== Burkholderia cenocepacia BCAL0151 (Extracellular ligand binding protein) ==

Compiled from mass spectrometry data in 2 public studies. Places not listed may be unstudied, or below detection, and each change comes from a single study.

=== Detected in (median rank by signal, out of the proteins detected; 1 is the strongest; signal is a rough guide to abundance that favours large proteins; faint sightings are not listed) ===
- cultured cells	no. 270 of 2200 (2 studies, 240 to 290)

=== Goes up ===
- Burkholderia cenocepacia K56-2 whole cells grown in LB; pglL complemented vs pglL deletion: 1.6-fold (n=5)

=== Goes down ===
- Burkholderia cenocepacia K56-2 whole cells grown in LB; pglL deletion vs wild type: 2.1-fold (n=5)
- Burkholderia cenocepacia K56-2 whole cells grown in LB; OGC deletion vs wild type: 2.6-fold (n=5)
- Burkholderia cenocepacia K56-2 whole cells grown in LB; pglL and OGC double deletion vs wild type: 2.1-fold (n=5)